Human dermal microvascular endothelial cells treated 1 h with 100 µM vemurafenib versus vehicle

Endothelial cells from human foreskin dermis were treated for 1 h with a high concentration of vemurafenib or with DMSO vehicle. Vemurafenib inhibits the melanoma driver BRAF V600E but also binds many other kinases at micromolar concentrations, and in endothelium it impairs barrier function. Proteins were measured in whole-cell lysates with isobaric labelling.

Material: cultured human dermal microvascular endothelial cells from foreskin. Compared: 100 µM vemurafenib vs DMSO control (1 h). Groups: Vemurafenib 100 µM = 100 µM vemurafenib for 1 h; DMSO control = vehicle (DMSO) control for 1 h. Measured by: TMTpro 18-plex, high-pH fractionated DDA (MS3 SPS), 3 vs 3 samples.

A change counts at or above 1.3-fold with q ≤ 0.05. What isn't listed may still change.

Of 6467 proteins tested, none was higher and 35 lower in “Vemurafenib 100 µM” than in “DMSO control”.

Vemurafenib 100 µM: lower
- TSPYL2 (Testis-specific Y-encoded-like protein 2) [3.3×, 3/3 agree, q=0.0004]
- TXNIP (Thioredoxin-interacting protein) [2.7×, 3/3 agree, q=5e-05]
- TMBIM6 (Bax inhibitor 1) [2.5×, 3/3 agree, q=5e-05]
- PLIN2 (Perilipin-2) [2.3×, 3/3 agree, q=0.003]
- WLS (Protein wntless homolog) [2.1×, 3/3 agree, q=0.0003]
- COMP (Cartilage oligomeric matrix protein) [2.1×, 3/3 agree, q=0.006]
- IL32 (Interleukin-32) [2×, 3/3 agree, q=0.02]
- FUNDC2 (FUN14 domain-containing protein 2) [2×, 3/3 agree, q=0.0005]
- BGN (Biglycan) [1.8×, 3/3 agree, q=0.009]
- COL1A1 (Collagen alpha-1(I) chain) [1.8×, 3/3 agree, q=0.002]
- CCND1 (G1/S-specific cyclin-D1) [1.8×, 3/3 agree, q=0.002]
- C3 (Complement C3) [1.8×, 3/3 agree, q=0.0003]
- MRFAP1 (MORF4 family-associated protein 1) [1.8×, 3/3 agree, q=0.002]
- LTBP2 (Latent-transforming growth factor beta-binding protein 2) [1.7×, 3/3 agree, q=0.007]
- ATP7B (Copper-transporting ATPase 2) [1.7×, 3/3 agree, q=0.007]
- POSTN (Periostin) [1.6×, 3/3 agree, q=0.003]
- C4A (Complement C4-A) [1.6×, 3/3 agree, q=0.002]
- MMP2 (72 kDa type IV collagenase) [1.5×, 3/3 agree, q=0.04]
- NUCB1 (Nucleobindin-1) [1.5×, 3/3 agree, q=0.002]
- THBS1 (Thrombospondin-1) [1.5×, 3/3 agree, q=0.04]
- CCN2 (CCN family member 2) [1.5×, 3/3 agree, q=0.0003]
- TFPI (Tissue factor pathway inhibitor) [1.5×, 3/3 agree, q=0.002]
- CKB (Creatine kinase B-type) [1.5×, 3/3 agree, q=0.004]
- HHIP (Hedgehog-interacting protein) [1.5×, 3/3 agree, q=0.04]
- CCN1 (CCN family member 1) [1.5×, 3/3 agree, q=0.0004]
- PTX3 (Pentraxin-related protein PTX3) [1.4×, 3/3 agree, q=0.03]
- MDFIC (MyoD family inhibitor domain-containing protein) [1.4×, 3/3 agree, q=0.04]
- APOE (Apolipoprotein E) [1.4×, 3/3 agree, q=0.04]
- COL5A1 (Collagen alpha-1(V) chain) [1.3×, 3/3 agree, q=0.04]
- TMEM161A (Transmembrane protein 161A) [1.3×, 3/3 agree, q=0.03]
- FADS2 (Acyl-CoA 6-desaturase) [1.3×, 3/3 agree, q=0.02]
- CLU (Clusterin) [1.3×, 3/3 agree, q=0.01]
- GRN (Progranulin) [1.3×, 3/3 agree, q=0.03]
- HAPLN3 (Hyaluronan and proteoglycan link protein 3) [1.3×, 3/3 agree, q=0.004]
- SLC38A2 (Sodium-coupled neutral amino acid symporter 2) [1.3×, 3/3 agree, q=0.006]

All changes passing the test are decreases and of modest size, and many fall on secreted or extracellular-matrix proteins: collagens I and V, biglycan, periostin, COMP, LTBP2, MMP2, CCN1, CCN2, thrombospondin-1 and complement components. After only one hour, this likely reflects loss of deposited or released material rather than reduced production. Rapidly turned-over regulators such as TXNIP and cyclin D1 also fall, and 100 µM is well above the concentrations used for the other inhibitors.